**TG 20:5_34:3**

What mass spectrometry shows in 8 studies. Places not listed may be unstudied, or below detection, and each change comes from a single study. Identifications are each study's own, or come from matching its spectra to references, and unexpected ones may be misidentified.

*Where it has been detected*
* blood plasma (Homo sapiens) | 3 studies
* liver (Mus musculus) | 2 studies
* blood serum (Homo sapiens) | 1 study
* umbilical cord blood plasma (Homo sapiens) | 1 study
* liver tumor (Mus musculus) | 1 study
* white adipose tissue (Myotis lucifugus) | 1 study

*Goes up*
* high fat diet vs control diet, both PBS injected [liver of adult male C57BL/6N mice]: 3.1× (n=4)

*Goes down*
* chronic 10% CCl4 vs olive oil control [liver of adult male mice]: 1.8× (n=6)